40S ribosomal protein S13 (NP_001231758.1), Sus scrofa

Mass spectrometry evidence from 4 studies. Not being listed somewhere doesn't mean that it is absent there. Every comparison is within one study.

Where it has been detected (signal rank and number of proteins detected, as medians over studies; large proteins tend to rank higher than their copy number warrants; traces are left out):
muscle satellite cells — rank 220 of 2700 (1 study)
mandibular alveolar bone — rank 120 of 400 (1 study)
maxillary alveolar bone — rank 130 of 430 (1 study)
skeletal muscle (thigh) — rank 380 of 1700 (1 study)
skeletal muscle (upper arm) — rank 370 of 1600 (1 study)
skeletal muscle — rank 560 of 1800 (2 studies, 480 to 630)
triceps brachii muscle — rank 520 of 950 (1 study)
biceps femoris muscle — rank 520 of 910 (1 study)
heart — rank 1000 of 1700 (1 study)